== Saccharomyces cerevisiae Fimbrin (SAC6) ==

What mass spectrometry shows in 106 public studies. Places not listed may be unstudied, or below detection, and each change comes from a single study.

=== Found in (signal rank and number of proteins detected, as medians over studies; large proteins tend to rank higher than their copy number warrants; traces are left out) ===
- colonies: #250 of 2500 (1 study)
- meiotic cells: #280 of 2600 (1 study)
- cultured cells: #300 of 2800 (94 studies, middle half 240 to 390)
- yeast bread (Triticum aestivum with Saccharomyces cerevisiae): #850 of 1400 (1 study)

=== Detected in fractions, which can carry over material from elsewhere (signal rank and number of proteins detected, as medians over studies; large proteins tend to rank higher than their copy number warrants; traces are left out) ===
- cultured cells, carbonate-washed membranes: #150 of 2900 (1 study)
- cultured cells, nucleus: #170 of 3300 (1 study)
- cultured cells, crude membranes: #340 of 3500 (1 study)
- cultured cells, insoluble fraction: #320 of 3000 (2 studies, 270 to 370)
- cultured cells, soluble fraction: #280 of 2200 (4 studies, 220 to 340)
- cultured cells, cytosol: #390 of 2600 (1 study)
- cultured cells, chromatin: #630 of 4300 (2 studies, 450 to 800)
- cultured cells, mitochondria: #670 of 3500 (2 studies, 580 to 750)
- cultured cells, 1,000 g pellet: #730 of 3900 (1 study)
- cultured cells, 3,000 g pellet: #1100 of 3900 (1 study)

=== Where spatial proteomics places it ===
- actin-associated: yeast cells
- actin cytoskeleton: yeast cells

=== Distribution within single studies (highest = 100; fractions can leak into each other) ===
- fractions of cultured cells: carbonate-washed membranes 100, whole 92, ER membranes, Rtn1 immunoisolation 63, crude membranes 55
- fractions of cultured cells: cytosol 100, 1,000 g pellet 59, 3,000 g pellet 42, 6,000 g pellet 26, down to 78,000 g pellet 12

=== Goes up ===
- Saccharomyces cerevisiae cells | 42 °C for 60 min vs 25 °C, Hsf1-depleted Msn2/4-deleted cells | 1.7-fold (n=3)

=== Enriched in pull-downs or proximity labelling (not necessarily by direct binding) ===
- anti-GFP pull-downs from rapamycin-treated Saccharomyces cerevisiae cells | eGFP-Atg8 pull-down (wild-type Ede1) vs untagged control | 3.1-fold (n=4)
- GFP-Trap pull-downs from baker's yeast cells | Pwp2-GFP pull-down vs GFP alone, both with b2-DHFR clogger induced | quantified only in Pwp2 clogger (n=4)

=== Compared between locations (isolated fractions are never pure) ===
- high-speed sedimentation fractions of cross-linked lysate of Saccharomyces cerevisiae cells expressing Myc-tagged Tpk3 | pellet vs supernatant fraction, unstressed | 1.5-fold lower (n=3)
- Saccharomyces cerevisiae cells expressing Rtn1 bait grown in SCD complete medium | Rtn1-isolated ER membranes vs whole cell lysate | 1.3-fold higher (n=3)

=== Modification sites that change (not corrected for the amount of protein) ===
- S466 phosphorylation (P32599): Saccharomyces cerevisiae BY4741 cells | starvation vs exponential growth | 1.8-fold higher (n=2)
- S538 phosphorylation (P32599): Saccharomyces cerevisiae cells grown in synthetic dextrose complete medium | rapamycin for 1 h vs untreated, in npr1 deletion cells | 1.7-fold higher (n=3)
- T103 phosphorylation (P32599): Saccharomyces cerevisiae wild-type cells grown in synthetic dextrose complete medium | nitrogen starvation vs exponential growth, wild type | 2.4-fold lower (n=6)
- T103 phosphorylation (P32599): Saccharomyces cerevisiae BY4741 cells | starvation vs exponential growth | 16-fold higher (n=2)